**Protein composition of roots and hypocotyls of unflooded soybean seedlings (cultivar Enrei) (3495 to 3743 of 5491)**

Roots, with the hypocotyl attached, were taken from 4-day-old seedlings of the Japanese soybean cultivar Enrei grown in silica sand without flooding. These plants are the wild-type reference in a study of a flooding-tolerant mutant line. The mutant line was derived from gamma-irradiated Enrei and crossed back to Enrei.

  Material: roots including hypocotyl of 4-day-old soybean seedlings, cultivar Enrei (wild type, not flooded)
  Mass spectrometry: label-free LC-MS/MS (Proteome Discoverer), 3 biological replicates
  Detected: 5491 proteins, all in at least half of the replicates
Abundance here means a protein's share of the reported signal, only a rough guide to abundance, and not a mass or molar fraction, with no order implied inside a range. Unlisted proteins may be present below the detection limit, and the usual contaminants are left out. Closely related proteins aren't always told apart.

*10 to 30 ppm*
Tocopherol methyl transferase 3 (A0A5J6DJM5); Aldedh domain-containing protein (ALDH2B6) [I1M026]; Ubiquinol oxidase (Aox2b) [Q7XZQ1]; DUF538 family protein (C6SXA8); Glutathione peroxidase (C6SY48); Small ribosomal subunit protein uS8c (C6SZ92); small monomeric GTPase (C6T2S4); RRM domain-containing protein (C6T3E8); S5A_REDUCTASE domain-containing protein (C6T8K8); FYVE-type domain-containing protein (C6T9B7); Sialidase domain-containing protein (C6T9R6); AIR synthase (C6TAU5); Bet_v_1 domain-containing protein (C6TB45); Uncharacterized protein (C6TB61); Uncharacterized protein (C6TBY2); RGS1-HXK1-interacting protein 1 (C6TCA2); GPN-loop GTPase 3 (C6TCK0); Heparanase-like protein 3 (C6TEX5); Oxidored_FMN domain-containing protein (C6TIW2); Haloacid dehalogenase-like hydrolase domain-containing protein Sgpp (C6TJ64); RRM domain-containing protein (C6TK63); Deoxyhypusine hydroxylase (C6TNQ0); Peptidyl-prolyl cis-trans isomerase (CYP14) [C6TJK9]; DUF7906 domain-containing protein (GLYMA_01G000900) [I1J495]; WD_REPEATS_REGION domain-containing protein (GLYMA_01G067900) [I1J673]; Caffeoyl-CoA O-methyltransferase (GLYMA_01G187700) [I1J983]; Peptidylprolyl isomerase (GLYMA_01G204300) [I1J9Q2].
Glycosyltransferase (GLYMA_02G273400) [A0A0R0L1W4]; MHD1 domain-containing protein (GLYMA_04G084300) [A0A368ULH4]; Chaperone protein ClpB1 (GLYMA_05G022200) [A0A0R0K0U9]; REF/SRPP-like protein (GLYMA_05G147200) [I1K3L8]; 6-phosphogluconate dehydrogenase, decarboxylating (GLYMA_05G214000) [A0A0R0K737]; Peptidyl-prolyl cis-trans isomerase (GLYMA_06G195800) [A0A0R0JP45]; Terpene cyclase/mutase family member (GLYMA_07G001300) [A0A0R0J895]; Phosphoacetylglucosamine mutase (GLYMA_07G096600) [K7L0P3]; SGNH_hydro domain-containing protein (GLYMA_07G150300) [I1KKF0]; Vacuolar protein 14 C-terminal Fig4-binding domain-containing protein (GLYMA_08G045800) [A0A0R0IKU5]; Glycylpeptide N-tetradecanoyltransferase (GLYMA_08G190000) [I1KUQ9]; 1,4-alpha-D-glucan glucanohydrolase (GLYMA_08G296800) [A0A0R0IUQ7]; Aldedh domain-containing protein (GLYMA_09G189200) [A0A0R0IG82]; GDP-L-fucose synthase (GLYMA_09G280100) [I1L759]; DUF538 domain-containing protein (GLYMA_10G017500) [A0A0R0HZ32]; Tyrosyl-tRNA synthetase (GLYMA_11G065500) [I1LHP2]; Epimerase domain-containing protein (GLYMA_12G019900) [A0A0R0HDJ8]; Protein-serine/threonine phosphatase (GLYMA_12G226100) [A0A0R0H9F2]; Starch synthase, chloroplastic/amyloplastic (GLYMA_13G062700) [K7LXH7]; 30S ribosomal protein S17, chloroplastic (GLYMA_13G357200) [A0A0R0GYV0]; Glycoside hydrolase family 3 N-terminal domain-containing protein (GLYMA_15G129500) [A0A0R0G057]; Germin-like protein (GLYMA_16G007800) [I1MK06]; Pectinesterase (GLYMA_16G014100) [I1MK76]; Glutamate dehydrogenase (GLYMA_17G148000) [I1MV76]; Delta-1-pyrroline-5-carboxylate synthase (GLYMA_18G034300) [A0A0R0EVL3]; Protein kinase domain-containing protein (GLYMA_18G271200) [A0A0R0FGJ1]; Uncharacterized protein (GLYMA_18G279000) [A0A0R0F4W4].
TBCC domain-containing protein 1 (GLYMA_19G145500) [A0A368UIN7]; RRM domain-containing protein (GLYMA_20G198900) [I1NHY2]; Glutathione transferase (GSTF7) [I1L7W8]; Hypersensitive induced reaction protein 4 (HIR4) [C6TN05]; HATPase_c domain-containing protein (HSP90A2) [I1MPI1]; Transducin beta-like protein 2 (LOC100306508) [I1N3E7]; Glutathione peroxidase (LOC100306590) [C6T020]; Mitochondrial import receptor subunit TOM20 (LOC100499753) [C6SW69]; Ribosomal protein L19 (LOC100499875) [C6SXM8]; Signal recognition particle 19 kDa protein (LOC100500027) [C6SZH5]; MRP-S28 domain-containing protein (LOC100500426) [I1K3D6]; 1,2-dihydroxy-3-keto-5-methylthiopentene dioxygenase (LOC100500632) [A0A0R0I5N9]; zf-Tim10_DDP domain-containing protein (LOC100526964) [C6T2W2]; Uncharacterized protein (LOC100527411) [C6T491]; Proteasome subunit alpha type (LOC100527630) [I1JLZ4]; Fe2OG dioxygenase domain-containing protein (LOC100527885) [I1LI50]; GB1/RHD3-type G domain-containing protein (LOC100776326) [A0A0R0L6C9]; Glutamyl-tRNA(Gln) amidotransferase subunit A, chloroplastic/mitochondrial (LOC100776622) [I1KY45]; Mannan endo-1,4-beta-mannosidase (LOC100776945) [A0A0R0JNC7]; Glutamine-dependent NAD(+) synthetase (LOC100777145) [I1KPN4]; Rhamnogalacturonase A/B/Epimerase-like pectate lyase domain-containing protein (LOC100777503) [A0A0R0GA40]; Biotin carboxyl carrier protein of acetyl-CoA carboxylase (LOC100777962) [C6TK92]; Glycosyltransferase family 92 protein (LOC100778124) [I1LL85]; Intron-binding protein aquarius (LOC100778665) [I1NCV6]; AMP-binding domain-containing protein (LOC100778889) [I1KA95]; SufE domain-containing protein (LOC100779254) [I1KI20]; DUF642 domain-containing protein (LOC100779277) [A0A0R0IVF1].
Prohibitin (LOC100779966) [I1KFR0]; Complex III subunit 9 (LOC100780417) [C6TBQ2]; Protein kinase domain-containing protein (LOC100780879) [I1MJK2]; J domain-containing protein (LOC100781426) [K7L479]; C2 domain-containing protein (LOC100781587) [I1M6K2]; MHD domain-containing protein (LOC100781636) [I1MSR1]; MPN domain-containing protein (LOC100781761) [I1M5R8]; Glyoxylate/succinic semialdehyde reductase 2, chloroplastic (LOC100781928) [K7M3M7]; dihydrolipoyl dehydrogenase (LOC100782004) [I1MRP6]; SRP54 domain-containing protein (LOC100782581) [I1JQ35]; Protein HEAT INTOLERANT 4-like (LOC100782686) [I1KT90]; NAD(P)-bd_dom domain-containing protein (LOC100782830) [I1M4U9]; Calcium-transporting ATPase (LOC100783509) [K7KI34]; WD_REPEATS_REGION domain-containing protein (LOC100783637) [I1N0K6]; RRM domain-containing protein (LOC100783742) [I1M798]; SRP54 domain-containing protein (LOC100783780) [K7MKC7]; DAO domain-containing protein (LOC100783972) [I1MVS9]; CBS domain-containing protein (LOC100784349) [I1N3Y0]; Uncharacterized protein (LOC100785209) [I1L6S3]; Uncharacterized protein (LOC100786439) [A0A0R0L273]; Pectinesterase (LOC100786786) [A0A0R0ICF9]; S-formylglutathione hydrolase (LOC100786814) [I1LA40]; Tripeptidyl-peptidase II (LOC100787184) [I1LDQ6]; Thioredoxin domain-containing protein (LOC100787595) [A0A0R0HHA4]; N-acetyl-glutamate semialdehyde dehydrogenase (LOC100788347) [I1KL32]; Spermidine hydroxycinnamoyl transferase (LOC100788434) [I1N0U6]; Serine/threonine-protein phosphatase (LOC100788485) [A0A0R0H385].
ABC transporter domain-containing protein (LOC100788503) [A0A0R0GMF6]; 3-phosphoshikimate 1-carboxyvinyltransferase (LOC100789268) [I1J7U9]; Kunitz trypsin inhibitor (LOC100789630) [A0A0R0I9A7]; PsbP domain-containing protein (LOC100789641) [I1JDS1]; TFIIB-type domain-containing protein (LOC100790355) [I1JG98]; FAS1 domain-containing protein (LOC100790599) [I1LRM9]; YrdC-like domain-containing protein (LOC100791087) [I1LL60]; Protein kinase domain-containing protein (LOC100791220) [I1MX00]; ABC transporter domain-containing protein (LOC100791365) [A0A0R4J3Q3]; Probable tRNA N6-adenosine threonylcarbamoyltransferase (LOC100791556) [I1MU23]; RRM domain-containing protein (LOC100791570) [I1JDD2]; Legumain prodomain domain-containing protein (LOC100791675) [I1K8B5]; Ribosomal RNA-processing protein 40 (LOC100791930) [I1JE93]; TGc domain-containing protein (LOC100792131) [I1JRM3]; PX domain-containing protein (LOC100792216) [K7M540]; Protein TRIGALACTOSYLDIACYLGLYCEROL 4, chloroplastic (LOC100792226) [A0A0R0J299]; Beta-galactosidase (LOC100792629) [C6F122]; Protein LIKE COV 2 (LOC100792693) [C6TEX7]; Amylomaltase (LOC100793021) [I1N8M8]; Cellulose synthase (LOC100793104) [I1MJP8]; Histidine--tRNA ligase (LOC100793186) [I1JPP8]; ABC-type xenobiotic transporter (LOC100793361) [I1L7W1]; Lipoxygenase (LOC100793614) [I1KHC6]; 2,4-dienoyl-CoA reductase [(3E)-enoyl-CoA-producing] (LOC100793630) [C6TMK2]; Nucleoporin Nup133/Nup155-like N-terminal domain-containing protein (LOC100794352) [I1KQB7]; WPP domain-interacting protein (LOC100794612) [A0A0R0KFX3]; RRM domain-containing protein (LOC100794675) [I1MFG7].
RING-type E3 ubiquitin transferase (LOC100794859) [I1KH53]; RRM domain-containing protein (LOC100795240) [I1J971]; Serine/threonine protein phosphatase 2A regulatory subunit (LOC100795277) [I1L910]; VHS domain-containing protein (LOC100795622) [K7LKK4]; PfkB domain-containing protein (LOC100795959) [I1MXX4]; Uncharacterized protein (LOC100796365) [I1LJW4]; Glutamate decarboxylase (LOC100796475) [I1L3Z2]; WPP domain-containing protein (LOC100796487) [K7K8E5]; Aminotran_5 domain-containing protein (LOC100796732) [I1NEU8]; TauD domain-containing protein (LOC100797326) [C6T8I5]; CCT-beta (LOC100797805) [I1LRE4]; Protein phosphatase methylesterase 1 (LOC100797966) [I1LG41]; Methionine aminopeptidase 2 (LOC100798151) [K7MVR5]; Uridine kinase (LOC100798205) [K7M4A7]; Uncharacterized protein (LOC100798241) [I1J7I2]; Uncharacterized protein (LOC100798550) [C6SX18]; DLH domain-containing protein (LOC100799250) [I1KFF8]; Peroxidase (LOC100799691) [I1L7Z5]; TPR_REGION domain-containing protein (LOC100799770) [I1LW70]; S5 DRBM domain-containing protein (LOC100800084) [I1JUR5]; BSD domain-containing protein (LOC100800894) [I1J654]; Large ribosomal subunit protein bL27c (LOC100801145) [I1LL99]; Ethylene-insensitive protein 2 (LOC100801190) [K7LZS3]; Large ribosomal subunit protein uL6c (LOC100801236) [I1MPT8]; Aminotran_1_2 domain-containing protein (LOC100801361) [I1K4M0]; 1,3-beta-glucan synthase (LOC100801607) [I1KZH4]; PCI domain-containing protein (LOC100801739) [I1M0I7].
Nudix hydrolase domain-containing protein (LOC100802086) [I1M039]; (1->3)-beta-glucan endohydrolase (LOC100802135) [I1KSB7]; Golgin-84 (LOC100802162) [I1J4K3]; Uncharacterized protein (LOC100802276) [I1M4J9]; Leucine-rich repeat resistance protein-like protein (LOC100802317) [C6ZS11]; Malonyl-CoA decarboxylase C-terminal domain-containing protein (LOC100802836) [I1MFK5]; DNA replication licensing factor MCM7 (LOC100802903) [I1JQR6]; Peroxidase (LOC100803114) [I1LU76]; Nuclear pore complex protein NUP35 (LOC100803145) [I1M5H3]; Lipase (LOC100803830) [K7N361]; AB hydrolase-1 domain-containing protein (LOC100803974) [C6T8Y6]; Asparagine--tRNA ligase (LOC100804064) [I1KPU2]; Peroxidase (LOC100804126) [A0A0R0I1Y7]; Uncharacterized protein (LOC100804314) [C6TNZ7]; BAHD acyltransferase DCR (LOC100804321) [I1JLR1]; DUF4057 domain-containing protein (LOC100804656) [I1MYS4]; Mannosyltransferase (LOC100805094) [I1M311]; CULLIN_2 domain-containing protein (LOC100805491) [I1MF26]; CRAL-TRIO domain-containing protein (LOC100805585) [K7KLB5]; RING-type domain-containing protein (LOC100805734) [C6T770]; AMP_N domain-containing protein (LOC100806137) [I1NEY0]; Mannosyl-glycoprotein endo-beta-N-acetylglucosaminidase (LOC100806533) [A0A0R0G9J8]; Uncharacterized GPI-anchored protein At5g19230-like domain-containing protein (LOC100806610) [I1LBD2]; Fructan 6-exohydrolase (LOC100806753) [I1MXA0]; DUF1640 domain-containing protein (LOC100806915) [K7MH27]; D-fructose-1,6-bisphosphate 1-phosphohydrolase (LOC100807451) [A0A0R4J5J8]; Glycerol-3-phosphate dehydrogenase (LOC100807558) [I1LNZ9].
PHD-type domain-containing protein (LOC100807826) [I1MQU2]; Endoplasmic reticulum transmembrane protein (LOC100808632) [I1K5Q5]; Alkaline/neutral invertase (LOC100808650) [K7KSB5]; SMK-1 domain-containing protein (LOC100808669) [I1KMS7]; Pro-apoptotic serine protease NMA111 (LOC100809144) [A0A0R0HTR5]; RRM domain-containing protein (LOC100809447) [I1JEH5]; Calcineurin B-like protein (LOC100809649) [A0A0R0EXE0]; Aconitase_C domain-containing protein (LOC100809737) [I1KH38]; TPR_REGION domain-containing protein (LOC100809739) [I1MB11]; NAD(P)-bd_dom domain-containing protein (LOC100809832) [A0A0R0ERF2]; Glutathione reductase (LOC100810005) [I1L899]; Proteasome endopeptidase complex (LOC100810291) [I1KXF2]; Monocopper oxidase-like protein SKS1 (LOC100810923) [I1JVS1]; Protein TIC 22-like, chloroplastic (LOC100811136) [I1K3Q6]; Signal recognition particle 54 kDa protein (LOC100811698) [I1KGZ5]; AB hydrolase-1 domain-containing protein (LOC100812356) [I1JU24]; Peptidase_S9 domain-containing protein (LOC100812681) [I1L7C0]; TFIIS N-terminal domain-containing protein (LOC100812819) [I1J4P0]; Trafficking protein particle complex subunit 8 (LOC100813062) [I1NAV1]; Hydroxyproline O-arabinosyltransferase-like domain-containing protein (LOC100813136) [I1M9G4]; SEC7 domain-containing protein (LOC100813389) [I1JJW7]; Thioredoxin domain-containing protein (LOC100814116) [I1LEH0]; Glycosyltransferase N-terminal domain-containing protein (LOC100816177) [I1KWD8]; Uncharacterized protein (LOC100817224) [I1MGK8]; Pectate_lyase_3 domain-containing protein (LOC100817309) [I1JQX4]; Pyruvate dehydrogenase E1 component subunit beta (LOC100817577) [C6T827]; Cytochrome c domain-containing protein (LOC100817799) [C6TJ91].
Rieske domain-containing protein (LOC100818625) [I1K8L2]; Eukaryotic translation initiation factor 3 subunit G (LOC100818725) [I1N1D5]; DUF4057 domain-containing protein (LOC100818758) [C6TI18]; Nucleotide-diphospho-sugar transferase domain-containing protein (LOC100819032) [I1MMR8]; Protein kinase domain-containing protein (LOC100819210) [I1KPA0]; AP-4 complex subunit epsilon (LOC100819573) [I1J870]; Glycine cleavage system P protein (LOC100819714) [I1M923]; RCC1-like domain-containing protein (LOC100819916) [I1J8U0]; 30S ribosomal protein S15, chloroplastic (LOC100820600) [I1KGW6]; PKS_ER domain-containing protein (LOC100820630) [I1MQ30]; VHS and GAT domain protein (LOC732580) [Q2V732]; Lipoxygenase (loxB2) [Q41245]; Mitogen-activated protein kinase kinase MAPKK2 (MAPKK2) [Q5JCL0]; Inositol-3-phosphate synthase (MIPS1) [A1Z0H8]; CBFD_NFYB_HMF domain-containing protein (NF-YC07) [K7LJM0]; Ornithine decarboxylase (odc2) [Q70MR5]; Phytochrome (phyB) [B4YB10]; Seed maturation protein PM21 (PM21) [Q9S7N8]; Peroxisomal adenine nucleotide carrier 1 (PNC1) [B6ZJZ9]; 30S ribosomal protein S15 (rps15) [C6TMJ3]; Protein Ycf2 (ycf2-A) [Q2PMM5].

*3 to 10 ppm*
MlaD domain-containing protein (C6TKI9); Iso_dh domain-containing protein (C6TLS1); BAG domain-containing protein (GLYMA_09G146700) [I1L3E3]; V-type proton ATPase subunit a (LOC100783125) [I1LJ94]; Plasma membrane ATPase (LOC100785442) [I1JUM2]; Methyltransferase (LOC100792999) [K7MRH9]; xyloglucan 6-xylosyltransferase (LOC100793238) [I1JZM5]; ATP-dependent 6-phosphofructokinase (LOC100793883) [I1N1M0]; Proteasome subunit alpha type (LOC100795748) [I1MJB1].
Uncharacterized protein (LOC100799887) [I1JPS2]; RING-type domain-containing protein (LOC100816441) [I1LG05]; PH domain-containing protein (LOC100820315) [I1JJ22].